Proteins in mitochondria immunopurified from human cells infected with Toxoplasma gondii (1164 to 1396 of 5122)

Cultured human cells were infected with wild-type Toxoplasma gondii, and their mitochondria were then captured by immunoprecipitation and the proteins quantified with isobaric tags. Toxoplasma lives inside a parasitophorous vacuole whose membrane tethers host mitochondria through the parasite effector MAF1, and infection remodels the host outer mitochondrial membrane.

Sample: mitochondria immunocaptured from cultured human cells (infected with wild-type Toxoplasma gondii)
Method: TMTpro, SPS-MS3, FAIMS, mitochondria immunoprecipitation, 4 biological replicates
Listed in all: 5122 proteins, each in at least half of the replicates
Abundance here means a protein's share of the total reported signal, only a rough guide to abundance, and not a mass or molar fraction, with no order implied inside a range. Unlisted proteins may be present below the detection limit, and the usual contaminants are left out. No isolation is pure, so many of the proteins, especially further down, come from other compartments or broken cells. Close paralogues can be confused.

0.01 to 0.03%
ABCB10 – ATP-binding cassette sub-family B member 10, mitochondrial | annotated in: mitochondrion
ABT1 – Activator of basal transcription 1 | annotated in: nucleus and nucleolus
ACOT8 – Acyl-coenzyme A thioesterase 8 | annotated in: peroxisome
ACOX3 – Peroxisomal acyl-coenzyme A oxidase 3 | annotated in: peroxisome
ACSF2 – Medium-chain acyl-CoA ligase ACSF2, mitochondrial | annotated in: mitochondrion
ACTC1/ACTA1 – Actin, alpha cardiac muscle 1 | annotated in: cytoplasm and cytoskeleton
AGK – Acylglycerol kinase, mitochondrial | annotated in: mitochondrion
APP – Amyloid-beta precursor protein | annotated in: cell membrane and membrane
ARG2 – Arginase-2, mitochondrial | annotated in: mitochondrion
ARHGAP11A – Rho GTPase-activating protein 11A | annotated in: nucleus
ATP2A2 – Sarcoplasmic/endoplasmic reticulum calcium ATPase 2 | annotated in: endoplasmic reticulum and sarcoplasmic reticulum membrane
ATP6V1B2 – V-type proton ATPase subunit B, brain isoform | annotated in: apical cell membrane and melanosome
AUH – Methylglutaconyl-CoA hydratase, mitochondrial | annotated in: mitochondrion
AURKA – Aurora kinase A | annotated in: cytoplasm and cytoskeleton
BAG6 – Large proline-rich protein BAG6 | annotated in: cytoplasm and cytosol
BPTF – Nucleosome-remodeling factor subunit BPTF | annotated in: cytoplasm and nucleus
C1orf174 – UPF0688 protein C1orf174 | annotated in: nucleus
CBX4 – E3 SUMO-protein ligase CBX4 | annotated in: nucleus
CBX8 – Chromobox protein homolog 8 | annotated in: nucleus
CCDC106 – Coiled-coil domain-containing protein 106 | annotated in: nucleus
CCDC137 – Coiled-coil domain-containing protein 137 | annotated in: chromosome
CCDC77 – Coiled-coil domain-containing protein 77
CCT3 – T-complex protein 1 subunit gamma | annotated in: cytoplasm
CCT4 – T-complex protein 1 subunit delta | annotated in: cytoplasm and melanosome
CCT5 – T-complex protein 1 subunit epsilon | annotated in: cytoplasm and cytoskeleton
CCT6A – T-complex protein 1 subunit zeta | annotated in: cytoplasm
CCT7 – T-complex protein 1 subunit eta | annotated in: cytoplasm
CDKN2A – Cyclin-dependent kinase inhibitor 2A | annotated in: cytoplasm and nucleus
CENPU – Centromere protein U | annotated in: cytoplasm and nucleus
CEP192 – Centrosomal protein of 192 kDa | annotated in: cytoplasm and cytoskeleton
CEP57L1 – Centrosomal protein CEP57L1 | annotated in: cytoplasm and cytoskeleton
CISD1 – CDGSH iron-sulfur domain-containing protein 1 | annotated in: mitochondrion
CLU – Clusterin | annotated in: secreted and cytoplasm
COL12A1 – Collagen alpha-1(XII) chain | annotated in: secreted and extracellular space
COL1A1 – Collagen alpha-1(I) chain | annotated in: secreted and extracellular space
COQ6 – Ubiquinone biosynthesis monooxygenase COQ6, mitochondrial | annotated in: mitochondrion and Golgi
COQ8A – Atypical kinase COQ8A, mitochondrial | annotated in: mitochondrion
COX19 – Cytochrome c oxidase assembly protein COX19 | annotated in: cytoplasm and cytosol
CPT1A – Carnitine O-palmitoyltransferase 1, liver isoform | annotated in: mitochondrion
CTNNA1 – Catenin alpha-1 | annotated in: cytoplasm and cytoskeleton
CYB5A – Cytochrome b5 | annotated in: endoplasmic reticulum and microsome membrane
DAG1 – Dystroglycan 1 | annotated in: secreted and extracellular space
DBN1 – Drebrin | annotated in: cytoplasm and cell projection
DCAF13 – DDB1- and CUL4-associated factor 13 | annotated in: nucleus and nucleolus
DIMT1 – Dimethyladenosine transferase | annotated in: nucleus and nucleoplasm
DNAJA2 – DnaJ homolog subfamily A member 2 | annotated in: membrane
DPY30 – Protein dpy-30 homolog | annotated in: nucleus and Golgi
DUS2 – tRNA-dihydrouridine(20) synthase [NAD(P)+]-like | annotated in: cytoplasm and endoplasmic reticulum
EEF1D – Elongation factor 1-delta
EEIG2 – EEIG family member 2
EIF2B1 – Translation initiation factor eIF2B subunit alpha | annotated in: cytoplasm and cytosol
ELAVL1 – ELAV-like protein 1 | annotated in: cytoplasm and nucleus
ELOF1 – Transcription elongation factor 1 homolog | annotated in: nucleus and chromosome
EPB41L2 – Band 4.1-like protein 2 | annotated in: cytoplasm and cytoskeleton
ERO1A – ERO1-like protein alpha | annotated in: endoplasmic reticulum and Golgi
ETFDH – Electron transfer flavoprotein-ubiquinone oxidoreductase, mitochondrial | annotated in: mitochondrion
EXOG – Nuclease EXOG, mitochondrial | annotated in: mitochondrion
FAM162A – Protein FAM162A | annotated in: mitochondrion
FAM83D – Protein FAM83D | annotated in: cytoplasm and cytoskeleton
FBL – rRNA 2'-O-methyltransferase fibrillarin | annotated in: nucleus and nucleolus
FECH – Ferrochelatase, mitochondrial | annotated in: mitochondrion
FERMT2 – Fermitin family homolog 2 | annotated in: cytoplasm and cell cortex
FIZ1 – Flt3-interacting zinc finger protein 1 | annotated in: cytoplasm and nucleus
FKBP14 – Peptidyl-prolyl cis-trans isomerase FKBP14 | annotated in: endoplasmic reticulum
FKBP9 – Peptidyl-prolyl cis-trans isomerase FKBP9 | annotated in: endoplasmic reticulum
FLAD1 – FAD synthase | annotated in: mitochondrion and cytoplasm
FLNB – Filamin-B | annotated in: cytoplasm and cell cortex
FLVCR1 – Choline/ethanolamine transporter FLVCR1 | annotated in: cell membrane and mitochondrion
FXN – Frataxin, mitochondrial | annotated in: mitochondrion and cytoplasm
GDAP1 – Ganglioside-induced differentiation-associated protein 1 | annotated in: mitochondrion and cytoplasm
GFER – FAD-linked sulfhydryl oxidase ALR | annotated in: mitochondrion and cytoplasm
GNB1 – Guanine nucleotide-binding protein G(I)/G(S)/G(T) subunit beta-1
GOSR1 – Golgi SNAP receptor complex member 1 | annotated in: Golgi
GRWD1 – Glutamate-rich WD repeat-containing protein 1 | annotated in: nucleus and nucleolus
GSN – Gelsolin | annotated in: cytoplasm and cytoskeleton
HIBADH – 3-hydroxyisobutyrate dehydrogenase, mitochondrial | annotated in: mitochondrion
HINT1 – Adenosine 5'-monophosphoramidase HINT1 | annotated in: cytoplasm and nucleus
HNRNPA3 – Heterogeneous nuclear ribonucleoprotein A3 | annotated in: nucleus
HNRNPF – Heterogeneous nuclear ribonucleoprotein F | annotated in: nucleus and nucleoplasm
HSCB – Iron-sulfur cluster co-chaperone protein HscB | annotated in: cytoplasm and mitochondrion
HTATIP2 – Protein HTATIP2 | annotated in: cytoplasm
IDH3G – Isocitrate dehydrogenase [NAD] subunit gamma, mitochondrial | annotated in: mitochondrion
IFRD1 – Interferon-related developmental regulator 1
ITCH – E3 ubiquitin-protein ligase Itchy homolog | annotated in: cell membrane and cytoplasm
ITGAV – Integrin alpha-V | annotated in: cell membrane and cell junction
KHSRP – Far upstream element-binding protein 2 | annotated in: nucleus and cytoplasm
KPNA2 – Importin subunit alpha-1 | annotated in: cytoplasm and nucleus
LACTB2 – Endoribonuclease LACTB2 | annotated in: mitochondrion
LBR – Delta(14)-sterol reductase LBR | annotated in: nucleus and endoplasmic reticulum
LDHA – L-lactate dehydrogenase A chain | annotated in: cytoplasm
LMO7 – LIM domain only protein 7
MAGED2 – Melanoma-associated antigen D2
MAP7D1 – MAP7 domain-containing protein 1 | annotated in: cytoplasm and cytoskeleton
MCAM – Cell surface glycoprotein MUC18 | annotated in: membrane
METTL8 – tRNA N(3)-cytidine methyltransferase METTL8, mitochondrial | annotated in: mitochondrion
MOGS – Mannosyl-oligosaccharide glucosidase | annotated in: endoplasmic reticulum
MPRIP – Myosin phosphatase Rho-interacting protein | annotated in: cytoplasm and cytoskeleton
MRPL10 – Large ribosomal subunit protein uL10m | annotated in: mitochondrion
MSRA – Mitochondrial peptide methionine sulfoxide reductase | annotated in: mitochondrion and cytoplasm
MTX2 – Metaxin-2 | annotated in: mitochondrion
MUC13 – Mucin-13 | annotated in: cell membrane and apical cell membrane
MYO5A – Unconventional myosin-Va
NAA50 – N-alpha-acetyltransferase 50 | annotated in: cytoplasm and nucleus
NAXE – NAD(P)H-hydrate epimerase | annotated in: mitochondrion and secreted
NDUFA6 – NADH dehydrogenase [ubiquinone] 1 alpha subcomplex subunit 6 | annotated in: mitochondrion
NDUFAF7 – Protein arginine methyltransferase NDUFAF7, mitochondrial | annotated in: mitochondrion
NDUFB1 – NADH dehydrogenase [ubiquinone] 1 beta subcomplex subunit 1 | annotated in: mitochondrion
NDUFB4 – NADH dehydrogenase [ubiquinone] 1 beta subcomplex subunit 4 | annotated in: mitochondrion
NDUFC2/NDUFC2-KCTD14 – NADH dehydrogenase [ubiquinone] 1 subunit C2 | annotated in: mitochondrion
NEGR1 – Neuronal growth regulator 1 | annotated in: cell membrane
NES – Nestin
NIPSNAP3A – Protein NipSnap homolog 3A | annotated in: cytoplasm and cytosol
NOP2 – 28S rRNA (cytosine(4447)-C(5))-methyltransferase | annotated in: nucleus and nucleolus
OS9 – Endoplasmic reticulum lectin
PDCD5 – Programmed cell death protein 5
PDCD6 – Programmed cell death protein 6 | annotated in: endoplasmic reticulum and cytoplasmic vesicle
PDF – Peptide deformylase, mitochondrial | annotated in: mitochondrion
PEG10 – Retrotransposon-derived protein PEG10 | annotated in: extracellular vesicle membrane and cytoplasm
PEX13 – Peroxisomal membrane protein PEX13 | annotated in: peroxisome
PFDN5 – Prefoldin subunit 5 | annotated in: nucleus and cytoplasm
PHGDH – D-3-phosphoglycerate dehydrogenase
PHRF1 – PHD and RING finger domain-containing protein 1
PLEKHA5 – Pleckstrin homology domain-containing family A member 5 | annotated in: cytoplasm
POLR1D – Protein POLR1D, isoform 2
POLR1E – DNA-directed RNA polymerase I subunit RPA49 | annotated in: nucleus and nucleolus
PSMB7 – Proteasome subunit beta type-7 | annotated in: cytoplasm and nucleus
PSMC2 – 26S proteasome regulatory subunit 7 | annotated in: cytoplasm
PTRH2 – Peptidyl-tRNA hydrolase 2, mitochondrial | annotated in: mitochondrion
PTRHD1 – Putative peptidyl-tRNA hydrolase PTRHD1
PWWP3A – PWWP domain-containing DNA repair factor 3A | annotated in: nucleus
RAB5B – Ras-related protein Rab-5B | annotated in: cell membrane and early endosome membrane
RAB6A – Ras-related protein Rab-6A | annotated in: Golgi and cytoplasmic vesicle
RACGAP1 – Rac GTPase-activating protein 1 | annotated in: nucleus and cytoplasm
RARS2 – Probable arginine--tRNA ligase, mitochondrial | annotated in: mitochondrion
RCC1L – RCC1-like G exchanging factor-like protein | annotated in: mitochondrion
RCN3 – Reticulocalbin-3 | annotated in: endoplasmic reticulum
RIOK1 – Serine/threonine-protein kinase RIO1 | annotated in: cytoplasm and cytosol
RNASEH1 – Ribonuclease H1 | annotated in: cytoplasm
RPL32 – Large ribosomal subunit protein eL32 | annotated in: cytoplasm
RRP1 – Ribosomal RNA processing protein 1 homolog A | annotated in: nucleus and nucleolus
RRS1 – Ribosome biogenesis regulatory protein homolog | annotated in: nucleus and nucleolus
SCAMP2 – Secretory carrier-associated membrane protein 2 | annotated in: Golgi and recycling endosome membrane
SCCPDH – Saccharopine dehydrogenase-like oxidoreductase
SCO1 – Protein SCO1 homolog, mitochondrial | annotated in: mitochondrion
SCRIB – Protein scribble homolog | annotated in: cell membrane and cell junction
SDR39U1 – Epimerase family protein SDR39U1
SEC22B – Vesicle-trafficking protein SEC22b | annotated in: endoplasmic reticulum and Golgi
SEC61B – Protein transport protein Sec61 subunit beta | annotated in: endoplasmic reticulum
SF3A1 – Splicing factor 3A subunit 1 | annotated in: nucleus
SFXN2 – Sideroflexin-2 | annotated in: mitochondrion
SIRT5 – NAD-dependent protein deacylase sirtuin-5, mitochondrial | annotated in: mitochondrion and cytoplasm
SLC25A12 – Electrogenic aspartate/glutamate antiporter SLC25A12, mitochondrial | annotated in: mitochondrion
SLC25A19 – Mitochondrial thiamine pyrophosphate carrier | annotated in: mitochondrion
SLC25A22 – Mitochondrial glutamate carrier 1 | annotated in: mitochondrion
SLC35B2 – Adenosine 3'-phospho 5'-phosphosulfate transporter 1 | annotated in: Golgi
SLMAP – Sarcolemmal membrane-associated protein | annotated in: cell membrane and sarcolemma
SLX4 – Structure-specific endonuclease subunit SLX4 | annotated in: nucleus
SMARCA4 – SWI/SNF-related matrix-associated actin-dependent regulator of chromatin subfamily A member 4 | annotated in: nucleus
SMC2 – Structural maintenance of chromosomes protein 2 | annotated in: nucleus and cytoplasm
SMC3 – Structural maintenance of chromosomes protein 3 | annotated in: nucleus and chromosome
SMIM20 – Small integral membrane protein 20 | annotated in: mitochondrion and secreted
SNRNP200 – U5 small nuclear ribonucleoprotein 200 kDa helicase | annotated in: nucleus
SNRPD2 – Small nuclear ribonucleoprotein Sm D2 | annotated in: cytoplasm and cytosol
SRFBP1 – Serum response factor-binding protein 1 | annotated in: cytoplasm and perinuclear region
SRPRB – Signal recognition particle receptor subunit beta | annotated in: endoplasmic reticulum
STARD7 – StAR-related lipid transfer protein 7, mitochondrial | annotated in: mitochondrion
STOM – Stomatin | annotated in: cell membrane and cytoplasm
TAF10 – Transcription initiation factor TFIID subunit 10 | annotated in: nucleus
TAGLN2 – Transgelin-2
TGGT1_202610 – Protein phosphatase 2C domain-containing protein from Toxoplasma gondii
TGGT1_207440 – Ribosomal protein RPS4 from Toxoplasma gondii
TGGT1_217020 – ATPase, AFG1 family protein from Toxoplasma gondii
TGGT1_217890 – Putative alkyl hydroperoxide reductase/ Thiol specific antioxidant/ Mal allergen from Toxoplasma gondii
TGGT1_221210 – Peptidyl-prolyl cis-trans isomerase from Toxoplasma gondii
TGGT1_225160 – Transmembrane protein from Toxoplasma gondii
TGGT1_226380 – Transmembrane protein from Toxoplasma gondii
TGGT1_227280 – Dense granule protein GRA3 from Toxoplasma gondii
TGGT1_233870 – Uncharacterized protein from Toxoplasma gondii
TGGT1_240060 – Uncharacterized protein from Toxoplasma gondii
TGGT1_248390 – Ribosomal protein RPL26 from Toxoplasma gondii
TGGT1_256760 – Pyruvate kinase from Toxoplasma gondii
TGGT1_260440 – Nuclear factor NF3 from Toxoplasma gondii
TGGT1_261950 – ATP synthase subunit beta from Toxoplasma gondii
TGGT1_263090 – 14-3-3 protein from Toxoplasma gondii
TGGT1_263730 – Glycerol-3-phosphate dehydrogenase from Toxoplasma gondii
TGGT1_284560 – Ribosomal protein RPL9 from Toxoplasma gondii
TGGT1_286230 – Uncharacterized protein from Toxoplasma gondii
TGGT1_286450 – Dense granule protein GRA5 from Toxoplasma gondii
TGGT1_288380 – Heat shock protein HSP90 from Toxoplasma gondii
TGGT1_291850 – 40S ribosomal protein S30 from Toxoplasma gondii
TGGT1_299780 – Transmembrane protein from Toxoplasma gondii
TGGT1_300100 – Rhoptry neck protein RON2 from Toxoplasma gondii
TGGT1_309210 – Putative peroxiredoxin 6 from Toxoplasma gondii
TGGT1_319560 – Microneme protein MIC3 from Toxoplasma gondii
THEM4 – Acyl-coenzyme A thioesterase THEM4 | annotated in: cell membrane and cell projection
THUMPD1 – THUMP domain-containing protein 1
TIMM29 – Mitochondrial import inner membrane translocase subunit Tim29 | annotated in: mitochondrion
TMCO1 – Calcium load-activated calcium channel | annotated in: endoplasmic reticulum and Golgi
TMEM70 – Transmembrane protein 70, mitochondrial | annotated in: mitochondrion
TMOD3 – Tropomodulin-3 | annotated in: cytoplasm and cytoskeleton
TOMM5 – Mitochondrial import receptor subunit TOM5 homolog | annotated in: mitochondrion
TRIT1 – tRNA dimethylallyltransferase | annotated in: mitochondrion and cytoplasm
TRMT1 – tRNA (guanine(26)-N(2))-dimethyltransferase | annotated in: mitochondrion and nucleus
TXN – Thioredoxin | annotated in: nucleus and cytoplasm
TXNDC17 – Thioredoxin domain-containing protein 17 | annotated in: cytoplasm
TYSND1 – Peroxisomal leader peptide-processing protease | annotated in: peroxisome
UBA1 – Ubiquitin-like modifier-activating enzyme 1 | annotated in: cytoplasm and mitochondrion
UBL4A – Ubiquitin-like protein 4A | annotated in: cytoplasm and cytosol
UBTF – Nucleolar transcription factor 1
UFL1 – E3 UFM1-protein ligase 1 | annotated in: endoplasmic reticulum and cytoplasm
UTP18 – U3 small nucleolar RNA-associated protein 18 homolog | annotated in: nucleus and nucleolus
WDR46 – WD repeat-containing protein 46 | annotated in: nucleus and nucleolus
XPNPEP3 – Xaa-Pro aminopeptidase 3 | annotated in: mitochondrion and cytoplasm
YTHDC1 – YTH domain-containing protein 1 | annotated in: nucleus
YWHAZ – 14-3-3 protein zeta/delta | annotated in: cytoplasm and melanosome
ZC3HAV1 – Zinc finger CCCH-type antiviral protein 1 | annotated in: cytoplasm and nucleus
ZSCAN26 – Zinc finger and SCAN domain-containing protein 26 | annotated in: nucleus

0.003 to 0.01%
ACADS – Short-chain specific acyl-CoA dehydrogenase, mitochondrial | annotated in: mitochondrion
ACSL4 – Long-chain-fatty-acid--CoA ligase 4 | annotated in: mitochondrion and peroxisome
ATXN2L – Ataxin-2-like protein | annotated in: membrane and cytoplasm
C15orf40 – UPF0235 protein C15orf40
FAM185A – Protein FAM185A
HNRNPUL1 – Heterogeneous nuclear ribonucleoprotein U-like protein 1 | annotated in: nucleus
HSPA4 – Heat shock 70 kDa protein 4 | annotated in: cytoplasm
MTARC1 – Mitochondrial amidoxime-reducing component 1 | annotated in: mitochondrion and membrane
MTFR1L – Mitochondrial fission regulator 1-like | annotated in: mitochondrion
PDIA5 – Protein disulfide-isomerase A5 | annotated in: endoplasmic reticulum
PDP1 – [Pyruvate dehydrogenase [acetyl-transferring]]-phosphatase 1, mitochondrial | annotated in: mitochondrion
PPHLN1 – Periphilin-1 | annotated in: nucleus and cytoplasm
SET/SETSIP – Protein SET | annotated in: cytoplasm and cytosol
TBL2 – Transducin beta-like protein 2
TGGT1_236040 – Fructose-bisphosphate aldolase from Toxoplasma gondii
TGGT1_251780 – Heat shock protein from Toxoplasma gondii